**Ribonuclease (LOC100802766), Glycine max**

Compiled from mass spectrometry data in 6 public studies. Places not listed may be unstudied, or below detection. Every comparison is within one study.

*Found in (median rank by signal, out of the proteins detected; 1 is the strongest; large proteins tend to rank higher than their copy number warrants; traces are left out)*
  root | no. 120 of 5500 (1 study)
  radicle | no. 120 of 3100 (1 study)
  seed | no. 430 of 3500 (1 study)
  leaf | no. 1300 of 4500 (2 studies, 660 to 1900)
  alternative protein food | no. 1300 of 4300 (1 study)